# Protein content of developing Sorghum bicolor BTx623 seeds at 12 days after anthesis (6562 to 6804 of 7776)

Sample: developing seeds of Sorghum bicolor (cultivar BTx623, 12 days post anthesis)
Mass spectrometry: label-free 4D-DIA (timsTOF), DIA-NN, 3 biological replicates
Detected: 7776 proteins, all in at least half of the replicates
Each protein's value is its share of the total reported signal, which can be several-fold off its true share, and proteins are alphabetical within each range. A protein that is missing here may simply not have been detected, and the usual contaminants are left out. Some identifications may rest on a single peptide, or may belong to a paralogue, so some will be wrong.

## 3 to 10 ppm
gene	accession	protein
rpl23-B	A1E9W7	Large ribosomal subunit protein uL23cy
rpl32	A1E9X2	Large ribosomal subunit protein bL32c
rps18	A1E9U6	Small ribosomal subunit protein bS18c
SORBI_3001G004800	C5WRX2	Sialate O-acetylesterase domain-containing protein
SORBI_3001G005200	A0A1B6QGN6	PGR5-like protein 1A, chloroplastic
SORBI_3001G007700	A0A1B6QGR4	Gamma-glutamylcyclotransferase family protein
SORBI_3001G007900	C5WS05	Protein BCCIP homolog
SORBI_3001G013200	C5WSX3	Actin-related protein 2/3 complex subunit 4
SORBI_3001G018500	C5WT22	MICOS complex subunit MIC10
SORBI_3001G037100	A0A1B6QH63	Spatacsin C-terminal domain-containing protein
SORBI_3001G038300	C5WV49	Uncharacterized protein
SORBI_3001G054200	C5WX43	Uncharacterized protein
SORBI_3001G087700	C5X0A7	Oligopeptide transporter 3
SORBI_3001G091000	C5X159	SMP domain-containing protein
SORBI_3001G096900	A0A1Z5S5E0	NPH3 domain-containing protein
SORBI_3001G118800	C5WN49	Homologous-pairing protein 2 homolog
SORBI_3001G127100	A0A1B6QIP7	Alkaline phytoceramidase
SORBI_3001G134700	C5WPK4	2Fe-2S ferredoxin-type domain-containing protein
SORBI_3001G151600	C5WR29	UBA domain-containing protein
SORBI_3001G186800	A0A1Z5S6B0	Purple acid phosphatase
SORBI_3001G196500	A0A1Z5S6G2	Uncharacterized protein
SORBI_3001G204000	C5WWG6	C2H2-type domain-containing protein
SORBI_3001G214600	C5WYB1	Thioredoxin domain-containing protein
SORBI_3001G231600	C5WZI6	Ketoreductase domain-containing protein
SORBI_3001G247900	C5X1L1	GH18 domain-containing protein
SORBI_3001G260400	C5WN82	HTH TFE/IIEalpha-type domain-containing protein
SORBI_3001G261436	A0A120GUR7	U1-type domain-containing protein
SORBI_3001G275300	A0A1B6QLH9	ATP-dependent DNA helicase
SORBI_3001G292000	A0A1Z5S869	Haloacid dehalogenase-like hydrolase domain-containing protein Sgpp
SORBI_3001G307000	C5WTE9	DUF7733 domain-containing protein
SORBI_3001G308200	A0A1B6QM31	Carotene epsilon-monooxygenase, chloroplastic
SORBI_3001G337400	C5WWK7	Phosphatidylinositol-specific phospholipase C X domain-containing protein
SORBI_3001G359400	A0A1B6QN03	Cytochrome P450
SORBI_3001G360600	C5WYQ5	Pyrrolidone-carboxylate peptidase
SORBI_3001G376700	C5X0P3	Photolyase/cryptochrome alpha/beta domain-containing protein
SORBI_3001G384000	C5X1M8	Uncharacterized protein
SORBI_3001G388200	A0A1B6QNH8	ELMO domain-containing protein
SORBI_3001G396200	A0A1B6QNP3	aminopyrimidine aminohydrolase
SORBI_3001G400900	C5WMM0	Bet v I/Major latex protein domain-containing protein
SORBI_3001G405600	A0A1B6QNS7	Macro domain-containing protein
SORBI_3001G405800	A0A1B6QQB1	J domain-containing protein
SORBI_3001G432100	A0A1B6QP97	Uncharacterized protein
SORBI_3001G456000	A0A1B6QPL9	Uncharacterized protein
SORBI_3001G457700	C5WST9	DUF1618 domain-containing protein
SORBI_3001G475800	A0A1B6QQ04	Enoyl reductase (ER) domain-containing protein
SORBI_3001G502600	C5WXW5	MalT-like TPR region domain-containing protein
SORBI_3001G513100	Q1KSA7	Putative complex 1 protein, LYR family
SORBI_3001G520900	C5WZY9	non-specific serine/threonine protein kinase
SORBI_3001G524000	A0A1B6QQU0	CNNM transmembrane domain-containing protein
SORBI_3001G527300	C5X0W4	RNA helicase
SORBI_3002G006900	A0A1B6Q8L6	Suppressor of RPS4-RLD 1
SORBI_3002G043700	A0A1W0W280	C2 domain-containing protein
SORBI_3002G046800	C5XAC7	3-methyl-2-oxobutanoate dehydrogenase (2-methylpropanoyl-transferring)
SORBI_3002G059600	A0A1B6Q9H6	F-box domain-containing protein
SORBI_3002G091600	A0A1W0W2Z5	S-adenosyl-L-methionine-dependent methyltransferase
SORBI_3002G091800	A0A1B6QA48	Uncharacterized protein
SORBI_3002G111800	A0A1B6QAJ5	aspartate kinase
SORBI_3002G112400	A0A1B6QAJ9	PGR5-like protein 1A, chloroplastic
SORBI_3002G117600	A0A1B6QAM5	Myosin-6
SORBI_3002G118600	A0A1B6QAQ0	t-SNARE coiled-coil homology domain-containing protein
SORBI_3002G122600	C5X526	RING-type domain-containing protein
SORBI_3002G172401	A0A1W0W4P3	Uncharacterized protein
SORBI_3002G172600	C5X9V9	Methenyltetrahydrofolate cyclohydrolase
SORBI_3002G174000	C5X9X6	ABC transporter domain-containing protein
SORBI_3002G193600	C5XC34	Endoglucanase
SORBI_3002G224700	A0A1B6QCW3	NF-kappa-B-activating protein C-terminal domain-containing protein
SORBI_3002G227000	A0A1B6QCZ1	Enoyl reductase (ER) domain-containing protein
SORBI_3002G243800	C5X3U2	Lipid-binding serum glycoprotein C-terminal domain-containing protein
SORBI_3002G258000	C5X4Q5	Uncharacterized protein
SORBI_3002G271900	A0A1W0W601	Vacuolar protein sorting-associated protein
SORBI_3002G283800	A0A1B6QDW2	Gamma-glutamylcyclotransferase family protein
SORBI_3002G288200	A0A1B6QDY4	Tail-anchored protein insertion receptor WRB
SORBI_3002G297400	A0A1B6QE41	Uncharacterized protein
SORBI_3002G303300	C5X8K8	C2 domain-containing protein
SORBI_3002G323300	C5XA36	PGG domain-containing protein
SORBI_3002G329900	C5XAT8	Histone H2A
SORBI_3002G347300	C5XCA6	Amine oxidase
SORBI_3002G353300	C5XCF6	Geranylgeranyl diphosphate synthase
SORBI_3002G364000	A0A1B6QFB8	Uncharacterized protein
SORBI_3002G376600	A0A1B6QFJ2	Protein WEAK CHLOROPLAST MOVEMENT UNDER BLUE LIGHT 1
SORBI_3002G385500	C5X369	Uncharacterized protein
SORBI_3002G398901	A0A1W0W7K4	COX VIIa-like protein
SORBI_3002G403700	A0A1W0W7R6	Condensin-1 complex subunit CAP-D2
SORBI_3002G405200	C5X4S2	Adenosine deaminase domain-containing protein
SORBI_3002G411500	C5X4X4	Potassium transporter
SORBI_3002G413200	C5X4Z0	Glycosyltransferase N-terminal domain-containing protein
SORBI_3002G430900	A0A1W0W887	PWWP domain-containing protein
SORBI_3002G431300	A0A1B6QGL7	DUF155 domain-containing protein
SORBI_3003G001400	A0A1B6Q0P0	Coiled-coil SMC6 And NSE5 INteracting (CANIN) domain-containing protein
SORBI_3003G004500	C5XJK2	Transcription factor
SORBI_3003G015600	A0A1B6Q0T8	Ectonucleotide pyrophosphatase/phosphodiesterase family member 3
SORBI_3003G039000	A0A1B6Q160	GPI transamidase component PIG-T
SORBI_3003G045000	C5XMS1	Serine/threonine protein phosphatase 2A regulatory subunit
SORBI_3003G049400	C5XND8	Transcription factor HY5
SORBI_3003G051600	C5XNF8	UspA domain-containing protein
SORBI_3003G055700	A0A1B6Q1I0	Pulmonary surfactant-associated protein B
SORBI_3003G057650	A0A1W0VVU5	Uncharacterized protein
SORBI_3003G088600	A0A1B6Q243	Factor of DNA methylation 1-5/IDN2 domain-containing protein
SORBI_3003G094600	A0A1B6Q2C2	Glycosyltransferase 61 catalytic domain-containing protein
SORBI_3003G095600	A0A1W0VWJ7	Glycosyltransferase
SORBI_3003G105000	A0A1B6Q2J3	Carbohydrate kinase PfkB domain-containing protein
SORBI_3003G162000	C5XKI5	Hydroxyethylthiazole kinase
SORBI_3003G193500	C5XNR3	non-specific serine/threonine protein kinase
SORBI_3003G237201	A0A1W0VYQ0	Uncharacterized protein
SORBI_3003G238000	A0A1B6Q4Z4	GTP-binding nuclear protein
SORBI_3003G243700	C5XFB6	ESCRT-II complex subunit VPS25
SORBI_3003G245600	C5XFW2	3'-5' exonuclease domain-containing protein
SORBI_3003G246100	A0A1B6Q578	MPN domain-containing protein
SORBI_3003G283100	A0A1B6Q5V3	Subtilisin-like protease
SORBI_3003G292300	C5XK01	tryptophan--tRNA ligase
SORBI_3003G293500	A0A1W0VZI3	Clp R domain-containing protein
SORBI_3003G306700	C5XKW7	Formamidase
SORBI_3003G313500	C5XLL7	MATH domain-containing protein
SORBI_3003G327300	A0A1B6Q6M1	Uncharacterized protein
SORBI_3003G368400	C5XQN3	Uncharacterized protein
SORBI_3003G368800	A0A1B6Q771	DUF1618 domain-containing protein
SORBI_3003G379800	C5XEM0	RING-type E3 ubiquitin transferase
SORBI_3003G392900	A0A1B6Q7P2	Protein kinase domain-containing protein
SORBI_3003G435200	C5XIM2	Serine/threonine-protein kinase RIO2
SORBI_3003G439600	C5XJ97	UMP kinase
SORBI_3004G013500	C5XSC5	UTP--glucose-1-phosphate uridylyltransferase
SORBI_3004G013600	A0A1Z5RKM4	Autophagy protein 5
SORBI_3004G021100	C5XT33	Peroxisomal membrane protein PEX16
SORBI_3004G030800	A0A194YMI8	Pre-rRNA-processing protein RIX1 N-terminal domain-containing protein
SORBI_3004G031400	A0A194YMG1	non-specific serine/threonine protein kinase
SORBI_3004G039500	C5XUM3	Glycosyltransferase
SORBI_3004G040200	C5XUN0	Mitogen-activated protein kinase
SORBI_3004G065000	C5XWU8	Uncharacterized protein
SORBI_3004G070200	C5XWZ4	Myb-like domain-containing protein
SORBI_3004G086700	C5XXY1	Serine-threonine kinase receptor-associated protein
SORBI_3004G113100	C5XZ59	PABS domain-containing protein
SORBI_3004G116900	A0A194YP20	Metallo-beta-lactamase domain-containing protein
SORBI_3004G163800	C5XTD6	Alkaline/neutral invertase
SORBI_3004G177100	C5XUT0	tRNA (guanine(10)-N(2))-methyltransferase
SORBI_3004G177500	C5XUT3	Proline-rich family protein
SORBI_3004G208000	A0A194YQT3	Isochorismatase-like domain-containing protein
SORBI_3004G215500	A0A1Z5RNJ4	Uncharacterized protein
SORBI_3004G218900	C5XXS4	Long-chain-alcohol oxidase
SORBI_3004G225700	A0A194YR73	F-box/LRR-repeat protein 15-like leucin rich repeat domain-containing protein
SORBI_3004G235000	C5XYQ9	Methyltransferase type 11 domain-containing protein
SORBI_3004G236800	C5XYS3	RINT1-like protein MAG2
SORBI_3004G246900	C5XZ99	PGG domain-containing protein
SORBI_3004G281900	A0A1Z5RPE9	2-C-methyl-D-erythritol 2,4-cyclodiphosphate synthase
SORBI_3004G304100	A0A194YSI3	Uncharacterized protein
SORBI_3004G311900	A0A1Z5RPV9	mitogen-activated protein kinase kinase kinase
SORBI_3005G059800	A0A1B6PQE2	RRM domain-containing protein
SORBI_3005G116100	C5Y2F8	Uncharacterized protein
SORBI_3005G149800	A0A1B6PSM1	Uncharacterized protein
SORBI_3005G153200	A0A1B6PSP6	Knottins-like domain-containing protein
SORBI_3005G170100	C5Y5E3	Uncharacterized protein
SORBI_3005G228600	C5Y8K5	OBG-type G domain-containing protein
SORBI_3006G073300	C5YFZ4	RRM domain-containing protein
SORBI_3006G099700	A0A1B6PL89	Serine hydrolase domain-containing protein
SORBI_3006G104100	C5Y9S1	Ketoreductase domain-containing protein
SORBI_3006G121300	C5YAR6	SWI/SNF complex subunit SWI3A
SORBI_3006G131400	C5YBE0	Methyltransferase small domain-containing protein
SORBI_3006G134500	C5YBG5	Mitochondrial proton/calcium exchanger protein
SORBI_3006G146300	C5YC24	Peptidoglycan binding-like domain-containing protein
SORBI_3006G148200	A0A1Z5RDZ9	Hexosyltransferase
SORBI_3006G153700	C5YCH4	CN hydrolase domain-containing protein
SORBI_3006G160300	C5YCY0	Uncharacterized protein
SORBI_3006G176600	A0A1B6PMJ9	Branched-chain-amino-acid aminotransferase
SORBI_3006G223200	C5YGI1	AP-5 complex subunit zeta-1
SORBI_3006G225400	A0A1B6PNC7	SET domain-containing protein
SORBI_3006G246900	A0A1Z5RFK1	Protein KAKU4
SORBI_3006G275600	A0A1Z5RGI2	Uncharacterized protein
SORBI_3007G008800	A0A1B6PEV5	VHS domain-containing protein
SORBI_3007G019300	C5YMD0	AP-3 complex subunit beta
SORBI_3007G023600	C5YMH9	AAA+ ATPase domain-containing protein
SORBI_3007G042400	A0A1Z5R839	DUF4042 domain-containing protein
SORBI_3007G078800	C5YIX7	glucan endo-1,3-beta-D-glucosidase
SORBI_3007G083300	A0A1Z5R9S1	Histone deacetylase interacting domain-containing protein
SORBI_3007G101300	A0A1Z5R911	Cardiolipin synthase N-terminal domain-containing protein
SORBI_3007G130500	C5YL05	Cation efflux protein transmembrane domain-containing protein
SORBI_3007G142200	C5YLM4	Uncharacterized protein
SORBI_3007G145400	C5YLQ8	DUF7815 domain-containing protein
SORBI_3007G159200	A0A1B6PI22	PWWP domain-containing protein
SORBI_3007G164000	C5YMS9	ABC transporter domain-containing protein
SORBI_3007G188300	C5YHM8	Sugar phosphate transporter domain-containing protein
SORBI_3007G195100	C5YI35	Proteasome subunit beta
SORBI_3007G211300	A0A1Z5RAZ7	Ubiquitin thioesterase OTU
SORBI_3007G213000	C5YJ43	Glycosyltransferase 61 catalytic domain-containing protein
SORBI_3007G218000	C5YJ94	Chloride channel protein
SORBI_3007G223000	C5YJM7	Myb/SANT-like domain-containing protein
SORBI_3007G226700	C5YJQ5	Glutamate/malate translocator
SORBI_3008G004400	C5YQ22	Uncharacterized protein
SORBI_3008G012000	A0A1B6PB69	Knottin scorpion toxin-like domain-containing protein
SORBI_3008G013000	A0A1B6PAX0	Uncharacterized protein
SORBI_3008G021000	A0A1B6PB60	Exostosin GT47 domain-containing protein
SORBI_3008G067000	A0A1Z5R584	t-SNARE coiled-coil homology domain-containing protein
SORBI_3008G070350	A0A1Z5R553	phosphoribosylamine--glycine ligase
SORBI_3008G073900	A0A1B6PC05	Carboxypeptidase
SORBI_3008G118700	C5YPE6	Uncharacterized protein
SORBI_3008G127000	C5YPR0	Alpha/beta hydrolase fold-3 domain-containing protein
SORBI_3008G131700	A0A1Z5R6D4	PsbP C-terminal domain-containing protein
SORBI_3008G143400	A0A1B6PDQ1	Bowman-Birk serine protease inhibitors family domain-containing protein
SORBI_3008G158800	A0A1Z5R7W7	Bifunctional inhibitor/plant lipid transfer protein/seed storage helical domain-containing protein
SORBI_3008G171800	C5YS24	Uncharacterized protein
SORBI_3008G190900	C5YT27	Thioesterase domain-containing protein
SORBI_3009G004200	C5YY09	MACPF domain-containing protein
SORBI_3009G025700	A0A1B6P6C0	Cycloeucalenol cycloisomerase
SORBI_3009G040400	A0A1B6P6L1	Uncharacterized protein
SORBI_3009G054301	A0A1Z5R119	GDSL esterase/lipase
SORBI_3009G068500	A0A1B6P6Y4	DUF1664 domain-containing protein
SORBI_3009G072700	C5YUE1	O-acyltransferase
SORBI_3009G074300	C5YUK8	Cytochrome P450 90D2
SORBI_3009G080200	C5YUR3	Uncharacterized protein
SORBI_3009G101100	C5YW82	CRAL-TRIO domain-containing protein
SORBI_3009G104700	A0A1Z5R2Z3	Chlorophyll synthase, chloroplastic
SORBI_3009G107400	C5YWP7	Mitochondrial carrier protein
SORBI_3009G114400	C5YWW5	Nucleolar protein 16
SORBI_3009G127000	A0A1B6P8T8	Malectin-like domain-containing protein
SORBI_3009G129000	C5YXL4	RING-type E3 ubiquitin transferase
SORBI_3009G140800	A0A1Z5R3J6	Protein root UVB sensitive 6
SORBI_3009G150700	A0A1B6P8L9	Zinc-ribbon 15 domain-containing protein
SORBI_3009G151700	C5YYP7	COV1-like protein
SORBI_3009G191801	A0A1Z5R3C9	Uncharacterized protein
SORBI_3009G192100	C5Z0T7	Uncharacterized protein
SORBI_3009G193850	A0A1Z5R3D9	4-hydroxy-4-methyl-2-oxoglutarate aldolase
SORBI_3009G206000	C5Z1F6	Glycosyltransferase
SORBI_3009G208300	C5Z1H6	Leucine-rich repeat-containing N-terminal plant-type domain-containing protein
SORBI_3009G219400	A0A1B6P9T2	Small-subunit processome Utp12 domain-containing protein
SORBI_3009G231500	C5YVJ1	DUF679 domain membrane protein 7
SORBI_3009G232500	C5YVK1	Uncharacterized protein
SORBI_3010G002100	C5Z232	Mediator of RNA polymerase II transcription subunit 13
SORBI_3010G017800	A0A194YGT2	LIMR family protein
SORBI_3010G020300	C5Z3A1	microtubule-severing ATPase
SORBI_3010G030900	C5Z3T2	Glycosyltransferase 61 catalytic domain-containing protein
SORBI_3010G039300	A0A194YH60	Tryptophan synthase beta chain-like PALP domain-containing protein
SORBI_3010G059000	A0A194YHI6	ENTH domain-containing protein
SORBI_3010G085200	C5Z6K4	Uncharacterized protein
SORBI_3010G121300	C5Z8Z6	RIN4 pathogenic type III effector avirulence factor Avr cleavage site domain-containing protein
SORBI_3010G131900	A0A194YIW9	Uncharacterized protein
SORBI_3010G154400	C5Z3N6	Xylanase inhibitor C-terminal domain-containing protein
SORBI_3010G169100	C5Z4P3	Uncharacterized protein
SORBI_3010G171600	A0A194YKU2	Protein kinase domain-containing protein
SORBI_3010G224300	C5Z7R2	Peptidyl-prolyl cis-trans isomerase
SORBI_3010G228600	C5Z7U2	Sm domain-containing protein
SORBI_3010G245100	A0A1W0VUL0	Protein kinase domain-containing protein
SORBI_3010G252700	A0A194YMF4	Anaphase-promoting complex subunit 2
SORBI_3010G267600	C5Z1W6	Senescence domain-containing protein
SORBI_3010G279200	A0A194YN14	Thioredoxin domain-containing protein
SORBI_3010G279900	A0A194YLZ1	PHD-type domain-containing protein